**Os01g0812900 – Os01g0812900 protein, Oryza sativa [A0A0P0V9G5]**

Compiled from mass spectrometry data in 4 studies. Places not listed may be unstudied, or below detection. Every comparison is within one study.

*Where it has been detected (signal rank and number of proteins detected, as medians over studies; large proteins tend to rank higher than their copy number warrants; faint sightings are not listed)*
seed	no. 880 of 6000 (1 study)
seedling	no. 1800 of 4200 (1 study)
leaf	no. 2600 of 7500 (3 studies, 1700 to 2800)

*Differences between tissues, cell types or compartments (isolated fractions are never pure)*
seed vs leaf, in Oryza sativa: 2.5-fold higher (n=3)